# B4DT57 cDNA FLJ61383, highly similar to Serine/threonine-protein kinase 24, Homo sapiens

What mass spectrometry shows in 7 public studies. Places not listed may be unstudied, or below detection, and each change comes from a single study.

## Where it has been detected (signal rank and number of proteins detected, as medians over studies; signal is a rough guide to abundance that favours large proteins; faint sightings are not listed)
* coronary artery smooth muscle cells	no. 1600 of 3600 (2 studies, 1100 to 2100)
* craniopharyngioma	no. 2000 of 5300 (1 study)
* neutrophils	no. 1500 of 2500 (1 study)
* LM2 cells	no. 2700 of 7100 (1 study)
* T24 cells	no. 2500 of 5700 (1 study)
* AML cells	no. 3900 of 5700 (1 study)